Uncharacterized protein (LOC101263797) in Solanum lycopersicum

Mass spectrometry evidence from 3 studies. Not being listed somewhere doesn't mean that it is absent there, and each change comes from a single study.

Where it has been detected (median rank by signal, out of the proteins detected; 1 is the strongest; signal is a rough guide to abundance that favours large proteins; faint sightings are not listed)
* leaf: #680 of 2100 (1 study)
* stamen: #900 of 2100 (1 study)

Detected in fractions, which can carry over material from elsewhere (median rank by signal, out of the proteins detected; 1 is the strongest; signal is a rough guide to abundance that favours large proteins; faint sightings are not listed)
* phloem exudate: #170 of 1900 (1 study)